Caenorhabditis elegans vdac-1 (Probable voltage-dependent anion-selective channel)

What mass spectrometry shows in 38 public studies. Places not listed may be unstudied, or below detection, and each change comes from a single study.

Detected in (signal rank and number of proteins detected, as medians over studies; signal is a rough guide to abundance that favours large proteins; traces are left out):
intestine	rank 24 of 2100 (1 study)
L4 larva	rank 35 of 3800 (2 studies, 33 to 37)
dauer larva	rank 32 of 3100 (1 study)
larva	rank 39 of 3300 (1 study)
whole organism	rank 43 of 3800 (7 studies, 11 to 510)
germline	rank 26 of 720 (1 study)
gonad	rank 50 of 2500 (1 study)
whole body	rank 72 of 4900 (10 studies, middle half 40 to 90)
gravid adult	rank 74 of 3400 (1 study)
young adult	rank 100 of 3000 (4 studies, 97 to 150)
whole animal	rank 160 of 4300 (5 studies, 49 to 470)
whole worm	rank 100 of 1400 (1 study)
adult worm	rank 130 of 2100 (1 study)
embryo	rank 150 of 1900 (1 study)
whole body (Caenorhabditis elegans with Salmonella enterica)	rank 200 of 320 (1 study)

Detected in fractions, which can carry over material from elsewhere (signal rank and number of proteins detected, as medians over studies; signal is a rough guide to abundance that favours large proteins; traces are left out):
whole animal, polysomes	rank 13 of 2900 (1 study)
whole animal, insoluble fraction	rank 22 of 3900 (1 study)
L4 larva, mitochondria	rank 52 of 5900 (1 study)
whole-animal lysate, insoluble fraction	rank 120 of 2700 (1 study)
larva, soluble fraction	rank 120 of 790 (1 study)
whole-animal lysate, soluble fraction	rank 320 of 4000 (1 study)

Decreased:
added Sip1 vs no added chaperone [soluble fraction of lysate from non-synchronized hsp-17 deletion Caenorhabditis elegans heated at 37 °C]: 2-fold (n=4)
day 5 vs day 1 of adulthood, wild type [whole adult C. elegans worms]: 2.8-fold (n=4)
day 15 vs day 1 of adulthood, wild type [whole adult C. elegans worms]: 3.5-fold (n=4)

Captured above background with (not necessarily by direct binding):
anti-Lys48-linked polyubiquitin IP vs anti-FLAG control IP [immunoprecipitates from wild-type Caenorhabditis elegans at day 5 of adulthood]: quantified only in K48 polyUb IP (n=3)
LIN-40::MYC pull-down vs untagged N2 control [anti-MYC immunoprecipitates from embryo extracts of Caenorhabditis elegans]: 2.2-fold (n=4)
telomeric DNA (TTAGGC)n pull-down vs control DNA (AGGTCA)n pull-down [biotinylated DNA pull-downs from nuclear-enriched extracts of gravid adult Caenorhabditis elegans]: 4.4-fold (n=8, technical repeats)
ATG-18::GFP pull-down in wild-type vs N2 without GFP [anti-GFP pull-downs from adult Caenorhabditis elegans]: quantified only in ATG-18 wild-type (n=3)

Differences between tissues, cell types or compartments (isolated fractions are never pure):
gonad vs intestine, single-worm tissue [Caenorhabditis elegans]: 1.6-fold lower (n=6)
gonad vs intestine, tissue pooled from five worms [Caenorhabditis elegans]: 2.7-fold lower (n=4)
gonad vs intestine [Caenorhabditis elegans]: 2.4-fold lower (n=3)

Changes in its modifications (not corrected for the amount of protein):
K110 ubiquitination (diGly remnant on lysine) (Q21752): rpn-6 RNAi vs empty-vector RNAi [whole day-5 adult Caenorhabditis elegans worms]: 5.2-fold lower (n=3)